## ddb1 (DNA damage-binding protein 1) in Xenopus tropicalis

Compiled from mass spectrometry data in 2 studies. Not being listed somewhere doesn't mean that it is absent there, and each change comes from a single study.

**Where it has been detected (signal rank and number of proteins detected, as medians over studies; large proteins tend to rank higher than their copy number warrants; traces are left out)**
• embryo; rank 360 of 1900 (1 study)
• back skin; rank 430 of 2100 (1 study)
• toe tip; rank 860 of 2300 (1 study)
• toe tip with claw; rank 850 of 2100 (1 study)

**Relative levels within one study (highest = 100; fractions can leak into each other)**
• back skin 100, toe tip with claw 34, toe tip 25

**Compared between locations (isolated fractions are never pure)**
• Xenopus tropicalis | clawless outer toe tips vs back skin | 3.8-fold lower (n=3)
• Xenopus tropicalis | clawed inner toe tips vs back skin | 3-fold lower (n=3)